CerP 34:1

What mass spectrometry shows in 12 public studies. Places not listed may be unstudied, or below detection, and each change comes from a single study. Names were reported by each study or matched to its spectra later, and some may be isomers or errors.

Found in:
- blood serum (Homo sapiens) [2 studies]
- blood plasma (Homo sapiens) [2 studies]
- kidney (Mus musculus) [2 studies]
- sciatic nerve (Mus musculus) [2 studies]
- liver (Mus musculus) [2 studies]
- eggs (Aedes albopictus) [1 study]
- Huh-7 Lok cells (Homo sapiens) [1 study]
- pancreatic cyst fluid (Homo sapiens) [1 study]
- skeletal muscle (Homo sapiens) [1 study]
- muscle (Homo sapiens) [1 study]
- blood plasma (Mus musculus) [1 study]
- retina (Mus musculus) [1 study]
- dorsal root ganglion (Mus musculus) [1 study]